## Sdhd, Succinate dehydrogenase [ubiquinone] cytochrome b small subunit, mitochondrial, Mus musculus

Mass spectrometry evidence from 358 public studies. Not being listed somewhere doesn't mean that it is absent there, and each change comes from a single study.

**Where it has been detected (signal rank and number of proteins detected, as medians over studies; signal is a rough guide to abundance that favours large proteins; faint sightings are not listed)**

* primary neurons  #340 of 9200 (1 study)
* adipose tissue  #290 of 6500 (1 study)
* quadriceps muscle  #310 of 4700 (2 studies, 300 to 330)
* left ventricle  #460 of 4700 (4 studies, 360 to 1200)
* brown adipose tissue  #520 of 4500 (8 studies, middle half 360 to 850)
* bone marrow inflammatory monocytes  #640 of 6700 (1 study)
* heart  #560 of 3600 (25 studies, middle half 280 to 920)
* cardiac outflow tract  #740 of 6200 (1 study)
* kidney  #710 of 5100 (19 studies, middle half 520 to 1200)
* soleus muscle  #700 of 4800 (5 studies, 280 to 1100)
* right ventricle  #770 of 4800 (4 studies, 380 to 3000)
* tibialis anterior muscle  #550 of 2500 (2 studies, 440 to 670)
* skeletal muscle  #710 of 3800 (8 studies, middle half 470 to 1200)
* kidney tubules  #910 of 6100 (2 studies, 670 to 1200)
* gastric epithelial cells  #800 of 4400 (1 study)
* gastrocnemius muscle  #710 of 3400 (5 studies, 310 to 940)
* colon epithelial cells  #820 of 3900 (2 studies, 680 to 970)
* subcutaneous adipose tissue  #1300 of 8700 (1 study)
* oocytes  #880 of 3900 (2 studies, 590 to 1200)
* sperm  #910 of 4200 (3 studies, 740 to 2900)
* jejunum  #1000 of 5400 (3 studies, 560 to 3200)
* stomach  #1300 of 8000 (2 studies)
* intestine  #1300 of 7800 (2 studies, 770 to 1800)
* skeletal muscle fibers  #550 of 1500 (3 studies, 240 to 860)
* intestinal epithelial cells  #1200 of 7300 (1 study)
* visceral adipose tissue  #1400 of 8700 (1 study)
* Paneth cells  #1000 of 4600 (1 study)
* cardiomyocytes  #670 of 1600 (4 studies, 420 to 2800)
* heart infarct border zone  #940 of 2900 (1 study)
* IMG microglial cells  #1500 of 7700 (2 studies, 960 to 2100)
* hypothalamus  #1400 of 6300 (5 studies, 700 to 2900)
* small intestine epithelium  #1200 of 4200 (2 studies, 880 to 1600)
* pancreas  #1800 of 7400 (2 studies, 1500 to 2000)
* thymus  #1800 of 7900 (2 studies, 1500 to 2200)
* colon (Mus musculus with Citrobacter rodentium)  #1400 of 4700 (1 study)
* hematopoietic progenitor cells  #1700 of 6600 (1 study)
* heart left ventricle  #920 of 1900 (4 studies, 780 to 1100)
* calvarial osteoblasts  #1500 of 4800 (1 study)
* cultured microglia  #1800 of 7000 (1 study)
* colon  #1300 of 3900 (7 studies, 1200 to 3700)
* Paneth cells (Mus musculus with Salmonella enterica)  #1500 of 4600 (1 study)
* liver  #1600 of 5200 (51 studies, middle half 1200 to 2500)
* lung  #2000 of 7900 (7 studies, 1100 to 6300)
* MIN6 cells  #1200 of 3000 (1 study)
* ovary  #2000 of 6900 (2 studies, 1600 to 2400)
* EpH4 cells  #1000 of 1800 (1 study)
* cortical neurons  #1900 of 6000 (3 studies, 1600 to 3100)
* spleen  #2200 of 8200 (6 studies, 1400 to 3200)
* triceps brachii muscle  #1100 of 2000 (1 study)
* CD4+ T cells  #2000 of 6500 (4 studies, 1300 to 3300)
* cerebellum  #2100 of 6700 (4 studies, 600 to 3300)
* hepatocytes  #2100 of 6600 (3 studies, 1600 to 3100)
* cytotoxic T cells  #2000 of 6400 (4 studies, 2000 to 3600)
* small intestine  #2100 of 6900 (1 study)
* microglia  #2000 of 6100 (8 studies, middle half 1600 to 2500)
* glomerulus  #1900 of 5100 (2 studies, 1700 to 2100)
* reprogrammed hepatocytes  #1700 of 3800 (1 study)
* rectus femoris muscle  #1400 of 2700 (1 study)
* intestinal organoids  #2000 of 5300 (2 studies, 1700 to 2200)
* testis  #2400 of 7800 (4 studies, 930 to 6500)
* brain  #2200 of 6300 (16 studies, middle half 1700 to 2900)
* epididymal white adipose tissue  #2300 of 6700 (2 studies, 2000 to 2600)
* peritoneal macrophages  #2400 of 6800 (1 study)
* pancreatic islets  #2600 of 8500 (2 studies, 2000 to 3300)
* splenic red pulp macrophages  #2300 of 6400 (1 study)
* pancreatic epithelial cells  #2100 of 5400 (1 study)
* nucleus accumbens  #2100 of 5400 (1 study)
* hippocampus  #2100 of 5300 (17 studies, middle half 1500 to 2300)
* circle of Willis  #1800 of 4000 (1 study)
* retina  #2300 of 6100 (3 studies, 920 to 2900)
* cerebral cortex  #2200 of 5400 (6 studies, 640 to 4500)
* Neuro-2a cells  #2600 of 7200 (2 studies, 740 to 4400)
* hippocampal neurons  #2700 of 8000 (1 study)
* BV-2 cells  #2400 of 6200 (3 studies, 1700 to 2600)
* left atrium  #2300 of 5300 (2 studies, 820 to 3700)
* subcutaneous white adipose tissue  #2600 of 6900 (2 studies, 1900 to 3300)
* corpus callosum  #2200 of 5100 (2 studies, 2100 to 2400)
* striatum  #2700 of 7200 (4 studies, 1300 to 5900)
* brain endothelial cells  #2300 of 4900 (4 studies, 1400 to 3200)
* somites  #2800 of 7500 (1 study)
* AML12 cells  #2500 of 5800 (2 studies, 2000 to 3000)
* pancreatic cancer cells  #2800 of 7100 (1 study)
* cortical thymic epithelial cells  #1800 of 2900 (1 study)
* immortalized macrophages  #2300 of 4900 (1 study)
* MII oocytes  #2400 of 5200 (2 studies, 1300 to 3500)
* CD8+ T cells  #2800 of 6800 (4 studies, 1400 to 4100)
* mixed forebrain culture  #1900 of 3300 (1 study)
* anterior presomitic mesoderm  #2900 of 7500 (1 study)
* spinal cord macrophages  #3100 of 8400 (1 study)
* activated splenocytes  #2400 of 5000 (1 study)
* Hepa 1-6 cells  #3000 of 7800 (1 study)
* pancreatic cancer organoids  #2500 of 5100 (1 study)
* GT1-7 cells  #2100 of 3700 (1 study)
* 3T3-L1 adipocytes  #1900 of 3000 (1 study)
* late 2-cell embryo  #2600 of 5200 (2 studies, 2100 to 3100)
* embryonic fibroblasts  #2900 of 6400 (11 studies, middle half 1900 to 3100)
* distal colon  #2800 of 6000 (1 study)
* dorsal root ganglion  #3500 of 8800 (2 studies, 3000 to 3900)
* retinal progenitor cells  #2500 of 4700 (1 study)
* muscle stem cells  #2800 of 5900 (2 studies, 2000 to 3600)
* ileum  #2900 of 6100 (1 study)
* calvaria  #2600 of 4600 (1 study)
* round spermatids  #3000 of 6100 (2 studies, 1300 to 4600)
* astrocytes  #3100 of 6800 (2 studies, 2100 to 4200)
* cortico-hippocampal neurons  #2400 of 3800 (1 study)
* embryonic stem cells  #2800 of 5300 (8 studies, middle half 1800 to 3800)
* gonadal white adipocytes  #3400 of 7600 (1 study)
* proximal colon  #3000 of 5900 (1 study)
* preosteoclasts  #3000 of 5600 (1 study)
* posterior presomitic mesoderm  #3500 of 7400 (1 study)
* skin fibroblasts  #3000 of 5400 (1 study)
* thalamus  #3900 of 8800 (1 study)
* primary myoblasts  #3000 of 5000 (2 studies, 2300 to 3600)
* bone marrow-derived macrophages  #3400 of 6400 (4 studies, 780 to 5200)
* sciatic nerve  #3500 of 7000 (3 studies, 2400 to 4100)
* marginal zone B cells  #3000 of 4900 (1 study)
* splenic marginal zone B cells  #3000 of 4900 (1 study)
* kidney glomerulus  #4000 of 8800 (1 study)
* alveolar type 2 cells  #2600 of 3700 (1 study)
* RAW264.7 cells  #3100 of 5100 (2 studies, 2500 to 3700)
* pelvis  #3400 of 6100 (1 study)
* NIH-3T3 cells  #3000 of 4600 (2 studies, 2500 to 3400)
* diaphragm  #3600 of 6100 (1 study)
* activated B cells  #4100 of 7800 (2 studies, 3900 to 4300)
* forearm bone  #3700 of 6400 (1 study)
* thoracic aorta  #4200 of 7900 (1 study)
* BMA3.1A7 cells  #3500 of 5500 (1 study)
* T cells  #3900 of 6800 (2 studies, 3800 to 4000)
* immortalized bone marrow-derived macrophages  #3800 of 6300 (1 study)
* prefrontal cortex  #3800 of 6200 (1 study)
* B cells  #3800 of 6000 (1 study)
* γδT17 cells  #3800 of 6100 (1 study)
* AML cells  #3700 of 5600 (1 study)
* J774A.1 cells  #3800 of 5900 (1 study)
* pluripotent stem cells  #4200 of 7000 (1 study)
* gastruloids  #3700 of 5500 (1 study)
* B16 cells  #3800 of 5600 (1 study)
* fibroblasts  #4700 of 7900 (1 study)
* femur  #4300 of 6200 (1 study)
* hippocampal graft (Homo sapiens with Mus musculus)  #5000 of 7600 (1 study)

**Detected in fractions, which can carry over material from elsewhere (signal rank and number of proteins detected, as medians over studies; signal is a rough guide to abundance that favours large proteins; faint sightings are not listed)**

* hippocampus, P2 membrane fraction  #170 of 2900 (1 study)
* heart, mitochondria  #170 of 1300 (5 studies, 150 to 510)
* striatum, synaptic membranes  #240 of 2400 (1 study)
* brown adipocytes, mitochondria  #350 of 3200 (1 study)
* bone marrow, membranes  #760 of 8500 (1 study)
* small intestinal epithelial cells, membranes  #720 of 6400 (1 study)
* brown adipose tissue, mitochondria  #520 of 2900 (2 studies, 360 to 690)
* heart, decellularized extracellular matrix  #500 of 2600 (1 study)
* heart, membranes  #520 of 2700 (1 study)
* brain and spinal cord, myelin  #660 of 4400 (1 study)
* liver, membranes  #590 of 3400 (1 study)
* hippocampus, synaptosomes  #760 of 5600 (2 studies, 190 to 1300)
* mesothelial cells, membranes  #870 of 6000 (1 study)
* liver, cytoplasm  #1200 of 6600 (1 study)
* cortical neuron soma, soma  #1300 of 5800 (1 study)
* hepatic stellate cells, membranes  #1100 of 3900 (1 study)
* cerebral cortex, synaptosomes  #1600 of 8100 (1 study)
* gastrocnemius muscle, soluble fraction  #1200 of 4300 (1 study)

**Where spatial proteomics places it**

* mitochondrion  liver, E14TG2a cells

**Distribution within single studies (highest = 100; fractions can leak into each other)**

* kidney 100
* dorsal spinal cord 100, dorsal root ganglion 27
* fractions of 4T1 cells: blebbisomes 100, 2800 g pellet 78, motile vesicles 70, large extracellular vesicles 15, down to small extracellular vesicles 1

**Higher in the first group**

* Myc knockout vs control — splenic follicular B cells from mice, sorted and activated in culture with anti-IgM and IL-4 for 24 h — 1.6× (n=3)
* voluntary wheel running vs sedentary, female mice at ZT4 — biceps femoris muscle of young mice — 2.6× (n=3)
* 4 weeks vs 1 week of age — brain of C57BL/6J mice — 1.8× (n=9)
* cold (6 °C) for 7 days vs thermoneutrality (30 °C) — crude mitochondrial fraction from brown adipose tissue of adult mice — 1.8× (n=3)
* Zbed6 knockout vs wild type — C2C12 mouse myoblast cells — 1.6×
* CYLD-deficient vs wild-type, day 3 of reprogramming — mouse embryonic fibroblasts and early iPSC colonies during reprogramming with Yamanaka factors — 2.7× (n=3)
* differentiated enterocyte-like state (Wnt inhibition with IWP-2) vs crypt-like state (Wnt stimulation with CHIR99021) — mini-gut organoids grown from mouse Lgr5+ intestinal stem cells in Matrigel — 1.7× (n=3)
* differentiated (Wnt inhibition, IWP-2) vs crypt-like (Wnt stimulation, CHIR99021) — mini-gut organoids grown in Matrigel from mouse Lgr5+ intestinal stem cells — 1.7× (n=3)
* 4 weeks vs 1 week of age — kidney of C57BL/6J mice — 3.1× (n=10)
* NPLC0393 vs no NPLC0393, both with CCl4 — liver of male C57BL/6 mice — 1.5× (n=3)
* IMT vs vehicle, both on a chow diet — liver tissue of adult male C57BL/6N mice on a chow diet — 1.7× (n=3)
* IMT vs vehicle, both on a high-fat diet — liver tissue of adult male C57BL/6N mice on a high-fat diet — 1.8× (n=3)
* IMT vs vehicle, both on a chow diet — ultrapure mitochondria isolated from liver of adult male C57BL/6N mice on a chow diet — 2.1× (n=3)
* postnatal day 21 vs day 15 — oocytes isolated from mouse ovaries — 2.1× (n=6)
* zygotene vs leptotene spermatocytes — sorted male germ cells from mouse testis — 2.9× (n=3)
* cold (5 °C) vs thermoneutral (30 °C), 3 weeks — subcutaneous white adipose tissue of male C57BL/6J mice — 3.5× (n=5)
* exercise training vs sedentary — triceps muscle of mice — 1.8× (n=5)

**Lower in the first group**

* LPS and IL-4 (24 h) vs naive — CD19+ B cells sorted from lymph nodes of adult C57BL/6 mice — 3.4× (n=3)
* Usp30 knockout vs wild type, IL-2 maintained — in vitro activated cytotoxic T lymphocytes from mouse, maintained in IL-2 — 1.5× (n=4)
* serum/LIF steady state vs 2iL ground state — mouse E14Tg2a embryonic stem cells — 1.6× (n=3)
* medium from Atg7 knockout adipocytes vs medium from wild type adipocytes, both on high-fat diet — medium conditioned for 24 h by gonadal white adipose tissue adipocytes from high-fat-diet-fed mice — 1.9× (n=4)
* heterozygous Chchd10 mutant knock-in vs wild type — heart tissue of mice — 2.9× (n=4)
* AAV wild-type Rbm20 vs PBS, in wild-type mice — hearts of mice — 1.3× (n=4)
* LPS (6 h) vs untreated — immortalized mouse macrophages (wild type) — 2.6× (n=3)
* LPS (24 h) vs untreated — immortalized mouse macrophages (wild type) — 1.9× (n=3)
* LPS (6 h) vs untreated, in MARCKS knockout cells — immortalized mouse macrophages with CRISPR MARCKS knockout — 1.8× (n=3)
* LPS (24 h) vs untreated, in MARCKS knockout cells — immortalized mouse macrophages with CRISPR MARCKS knockout — 1.5× (n=3)
* unilateral ureteral obstruction vs sham operation — kidney of adult mice — 3.8× (n=5)
* high-fat diet, L-NAME and chronic hypoxia vs standard chow diet — left ventricle of adult mice — 2× (n=5)
* hepatocyte Tsc1 knockout with RagA GTP vs wild type — livers of adult female mice after 24 h fasting — 1.3× (n=4)
* advanced NASH (fibrotic) vs normal — liver of mice — 2× (n=8)
* hepatocyte-specific Atg7 knockout vs control — cytoplasmic fraction of livers from 3-month-old C57BL/6 mice — 1.7×
* hepatocyte Atg7 knockout with p62 S351A vs control — cytoplasmic fraction of livers from 3-month-old C57BL/6 mice — 1.6×
* postnatal day 5 vs day 2 — oocytes isolated from mouse ovaries — 2.9× (n=6)
* Pkp2 conditional knockout vs control — right ventricle of mice — 1.8× (n=5)
* chronic hypoxia vs standard chow diet (normoxia) — right ventricle of adult mice — 2.4× (n=4)

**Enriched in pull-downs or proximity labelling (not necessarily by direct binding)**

* 10 µM sterculic acid vs vehicle, no LPS — streptavidin pull-downs of biotin-tetrazine clicked proteins from mouse DC2.4 dendritic cells — 2.6× (n=3)
* 10 µM sterculic acid vs vehicle, both after 100 ng/mL LPS for 24 h — streptavidin pull-downs of biotin-tetrazine clicked proteins from mouse DC2.4 dendritic cells — 2.4× (n=3)
* PSD95 intrabody-TurboID vs control TurboID, AppNL-G-F mice, 6 months — biotinylated proteins captured from hippocampal CA1 pyramidal neurons of mice — 2.4× (n=4)
* photocatalyst CAT-S labeling vs no-catalyst control — streptavidin pull-downs of mitochondrial proximity-labeled proteins from dissociated kidney cells of healthy C57BL/6 mice — 3.3× (n=3)

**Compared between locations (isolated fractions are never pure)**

* MoVes vs small EVs — extracellular vesicles from mouse 4T1 breast cancer cells — 80× higher (n=3)
* MoVes vs large EVs — extracellular vesicles from mouse 4T1 breast cancer cells — 3.7× higher (n=3)
* cerebellum vs frontal cortex — Mus musculus — 1.7× higher (n=8)
* dorsal spinal cord vs dorsal root ganglia — Mus musculus — 3.8× higher (n=6)
* BFP-positive vs reporter-negative cells — FACS-sorted cells from mouse embryonic stem cell-derived gastruloids — quantified only in Rest (n=3)
* kidney vs liver, ZT4 — Mus musculus nuclear extract — 1.6× higher (n=3)
* kidney vs liver, ZT10 — Mus musculus nuclear extract — 6× higher (n=3)
* Lgr5-high cells vs Lgr5-low cells — Mus musculus — 2.4× higher (n=12)
* lobule layer 8 vs lobule layer 1 — hepatocytes sorted by CD73 and E-cadherin from mouse liver — 1.6× higher (n=5)
* lung vs kidney — Mus musculus — quantified only in kidney (n=3)
* right atrium vs right ventricle — heart tissue of mice — 2.3× lower (n=3)